# Targeted metabolites in leaves of mock-inoculated maize seedlings grown at 28°C

The third leaf of 14-day-old maize plants was spotted with a mock solution of 0.1% Tween 20, kept at 28°C and harvested 72 hours later. Leaves were extracted in methanol and aqueous ammonium acetate and measured by reversed-phase UHPLC with Orbitrap detection in positive mode. Compounds were identified against pure standards by mass and retention time, so this is a targeted panel of amino acids, central metabolites, phenolics, oxylipins and hormones, not the whole metabolome. These plants serve as the unstressed baseline for the heat and fungal infection treatments.

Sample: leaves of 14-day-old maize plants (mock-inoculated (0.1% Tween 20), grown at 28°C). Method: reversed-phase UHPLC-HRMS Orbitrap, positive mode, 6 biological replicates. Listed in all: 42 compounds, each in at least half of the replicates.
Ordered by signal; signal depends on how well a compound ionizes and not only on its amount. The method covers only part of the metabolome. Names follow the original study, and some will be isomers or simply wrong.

Glutamic acid; Alanine; Pyruvic acid; Glutamine; Proline; Tyrosine; Leucine; Isoleucine; Malic acid; Aspartic acid.
Phenylalanine; Glucosamine; Asparagine; Threonine; Methionine; Glyceraldehyde; AMP; Ferulic acid; Anthranilic acid; Tryptophan.
NAD+; 13-KODE; Isocitric acid; Serine; Histidine; 3-Phosphoglyceric acid; Fructose 6-phosphate; Glycine; Lysine; 12-OPDA.
Glutathione; cis-Aconitic acid; Linoleic acid; 2-Benzoxazolinone; Succinic acid; 13-HOTrE; myo-Inositol; Glyceric acid; Zeatin; Indole-3-butyric acid.
Methionine sulfone; Abscisic acid.

Glutamic acid has by far the largest share of the signal, followed by alanine, pyruvate, glutamine and proline, a profile dominated by amino acids as expected for young leaves. Because ionization efficiency differs between compounds, signal size does not directly show relative concentration.